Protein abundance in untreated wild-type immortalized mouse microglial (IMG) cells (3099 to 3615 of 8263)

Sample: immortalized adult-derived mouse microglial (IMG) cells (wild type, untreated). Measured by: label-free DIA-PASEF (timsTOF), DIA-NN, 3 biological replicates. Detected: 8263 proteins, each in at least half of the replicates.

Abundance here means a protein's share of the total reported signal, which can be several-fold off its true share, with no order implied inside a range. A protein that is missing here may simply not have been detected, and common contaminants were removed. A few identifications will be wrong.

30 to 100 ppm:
  A630001G21Rik
  Aarsd1
  Abcb10
  Abcb6
  Abcd1
  Abhd14b
  Abhd16a
  Acbd5
  Acp2
  Adnp
  Akr1c13
  Aldh1b1
  Aldh3a2
  Amdhd2
  Anapc2
  Anapc4
  Ankrd46
  Anln
  Ano10
  Ano6
  Ap5z1
  Arap1
  Arhgap10
  Arhgap25
  Arid4b
  Arl6ip4
  Armc6
  Asap1
  Asb6
  Ascc3
  Asf1b
  Atad5
  Ate1
  Atg4b
  Atp5me
  Atp6v0a1
  Atp6v1f
  Atpaf2
  B4galt1
  Babam1
  Bak1
  Baz1a
  Bcs1l
  Bltp2
  Bod1l
  Bptf
  Brd2
  Brd4
  Brd7
  Bud13
  C5ar1
  Cald1
  Capn2
  Carnmt1
  Ccdc134
  Ccdc6
  Ccdc9
  Cd200r1
  Cd300a
  Cdc23
  Cdc27
  Cdc40
  Cdipt
  Cdk5
  Cdyl
  Cenpe
  Cep104
  Cert1
  Chm
  Ciapin1
  Cip2a
  Clasp1
  Cln8
  Clp1
  Clptm1l
  Commd2
  Cox7a2
  Cpd
  Cpox
  Cracdl
  Crybg3
  Csnk1d
  Cttnbp2nl
  Custos
  Cyfip2
  Dbr1
  Dctn6
  Dcun1d1
  Dcun1d5
  Ddx28
  Ddx3y
  Ddx49
  Derl2
  Dffa
  Dhps
  Dhrs7
  Dhx29
  Dhx35
  Dimt1
  Dip2b
  Dnaaf5
  Dnajb1
  Dnajc10
  Dnajc3
  Dnajc8
  Dnph1
  Dock5
  Dpp9
  Drap1
  Dtd1
  Dtx2
  Ecd
  Eci2
  Ecsit
  Edc3
  Eef1e1
  Eefsec
  Ehmt1
  Eloa
  Engase
  Erich1
  Ero1b
  Exoc1
  Exoc4
  Exosc2
  Exosc6
  Fam114a2
  Fam210a
  Fblim1
  Fbxo22
  Fem1c
  Filip1
  Fkbp15
  Fn1
  Foxred1
  Galnt1
  Galnt2
  Gas7
  Gbf1
  Gcc2
  Gcdh
  Gcsh
  Gfm2
  Ggct
  Golga3
  Golga5
  Golga7
  Gosr1
  Gpaa1
  Gpatch4
  Gpkow
  Gripap1
  Gsk3a
  Gtf2e1
  Gtf2e2
  Gtf3c1
  Gtf3c5
  Hacd2
  Hbs1l
  Hdac3
  Hdgfl2
  Heatr5a
  Heatr6
  Hectd1
  Hectd3
  Hectd4
  Hikeshi
  Hmga1
  Hmgcr
  Hnrnph3
  Hpse
  Hspbp1
  Ikbkb
  Ilvbl
  Inpp5f
  Ints11
  IntS13
  Ints3
  Ints9
  Iqsec1
  Isg20l2
  Itch
  Itgav
  Itgb5
  Itsn2
  Jak1
  Jpt2
  Jtb
  Kat7
  Kctd9
  Keap1
  Kidins220
  Kif14
  Kif15
  Kif1b
  Kif20b
  Klhl20
  Klhl42
  Kntc1
  Kti12
  Ktn1
  Lgals8
  Lhpp
  Limd1
  Lin7c
  Lrrc41
  Lrrc58
  LRWD1
  Lsm7
  Man2a1
  Man2b2
  Map2k4
  Mark2
  Maz
  Mdc1
  Med12
  Mef2a
  Mettl1
  Mettl14
  Mettl3
  Mfsd1
  Mgat2
  Micu2
  Mipep
  Mlh1
  Mms19
  Mms22l
  Mob2
  Mphosph8
  Mrpl11
  Mrpl14
  Mrpl23
  Mrpl28
  Mrpl30
  Mrpl34
  Mrpl35
  Mrpl4
  Mrpl40
  Mrpl47
  Mrpl48
  Mrps16
  Mrps18a
  Mrps23
  Mrps27
  Mrps6
  Mrps7
  Msrb2
  Mtfr1l
  Mtif2
  Mtmr1
  Mtnd4
  Mtnd5
  Mtpap
  Mtss1
  Mttp
  Mtx2
  Mycbp2
  Myo18a
  Myo19
  Myo5b
  Myo7a
  Myo9b
  Naa20
  Nadk2
  Naf1
  Napg
  Ncbp3
  Ncdn
  Ndc80
  Ndufa7
  Ndufaf3
  Ndufb9
  Necap1
  Nedd8
  Nepro
  Nfia
  Nfkb1
  Ngdn
  Nit1
  Nkiras2
  Nop9
  Nostrin
  Nr2c2
  Nsd2
  Nsun5
  Nt5dc3
  Nubpl
  Nucb1
  Nudt12
  Nudt16l1
  Nudt9
  Numb
  Odr4
  Oga
  Ogfod1
  Olfr1252
  Orc1
  Otulin
  Oxsm
  Pacs1
  Parl
  Parp2
  Parp4
  Pcm1
  Pcnp
  Pctp
  Pcyt1a
  Pdcd10
  Pdcl3
  Pdp2
  Peak1
  Pelo
  Pex1
  Pex14
  Pex7
  Pfdn1
  Pfkfb2
  Pggt1b
  Phf3
  Phf6
  Pi4k2a
  Pi4ka
  Pid1
  Pigg
  Pigu
  Pih1d1
  Pik3c2a
  Pik3cd
  Pik3cg
  Pik3r1
  Pik3r4
  Pinx1
  Pkn2
  Plekha2
  Plekhm1
  Plgrkt
  Plin2
  Pnpla7
  Poglut2
  Pold3
  Pole3
  Polr2i
  Pon2
  Ppil3
  Ppil4
  Ppm1f
  Ppp1r21
  Ppp1r8
  Prkra
  Prmt7
  Prp4k
  Prrc1
  Ptdss1
  Ptms
  Ptpn11
  Ptpn2
  Pygm
  Qrich1
  Qrsl1
  Rab33b
  Rab4b
  Rab7b
  Rabep1
  Racgap1
  Rassf5
  Rb1cc1
  Rbbp6
  Rbm34
  Rbm47
  Rbm4b
  Rcor1
  Renbp
  Rgs10
  Rgs14
  Rida
  Riok2
  Riok3
  Rnaseh2c
  Rnf2
  Rnf20
  Rnf40
  Rngtt
  Rock1
  Rp2
  Rpa3
  Rpp25l
  Rprd2
  Rps19bp1
  Rrp8
  Rtf2
  Rtn4ip1
  Sap130
  Sap30bp
  Scarb1
  Scn5a
  Scyl1
  Sec22b
  Sec61g
  Shc1
  Shcbp1
  Skic3
  Slc15a4
  Slc25a20
  Slc31a1
  Slc35a2
  Slc35f6
  Slc38a1
  Slc39a10
  Slc4a1ap
  Slc4a2
  Smad4
  Smap2
  Smg9
  Smim26
  Smyd3
  Snf8
  Snrnp27
  Snupn
  Sorbs1
  Spart
  Spryd7
  Srgap2
  Srp9
  Srpk2
  Stambpl1
  Stat5b
  Strn3
  Stx12
  Stxbp1
  Svil
  Syne1
  Tab1
  Tacc1
  Tap2
  Tarbp1
  Tax1bp3
  Tbc1d23
  Tbc1d2b
  Tbca
  Tbrg4
  Tecpr1
  Tex30
  Tgfb1
  Thoc5
  Timm9
  Tjp2
  Tmem168
  Tmem209
  Tmem30a
  Tmx4
  Tomm20
  Tor1aip2
  Tor1b
  Tor3a
  Tpcn1
  Tradd
  Trappc8
  Trem2
  Trim33
  Trim56
  Trip13
  Trmt1
  Trmt44
  Trmt6
  Tspoap1
  Ttc13
  Tubgcp2
  Tubgcp3
  Ube2f
  Ube2j1
  Ube2s
  Ubr2
  Uevld
  Ufc1
  Ufsp2
  Unc45a
  Uprt
  Urb2
  Usp24
  Usp47
  Utp11
  Utp23
  Vbp1
  Vcpip1
  Vkorc1l1
  Vma22
  Vmp1
  Vps39
  Vps41
  Vps4a
  Vps50
  Vps51
  Vrk2
  Vta1
  Wapl
  Washc3
  Wdr33
  Wdr37
  Wdr41
  Wdr48
  Wiz
  Xrn1
  Yipf4
  Yju2b
  Ythdc1
  Zc3h14
  Zc3h4
  Zc3hc1
  Zdhhc13
  Zeb2
  Zfp384
  Zfp825
  Zmiz1
  Znf22
  Znf280d
  Znf462
  Znf654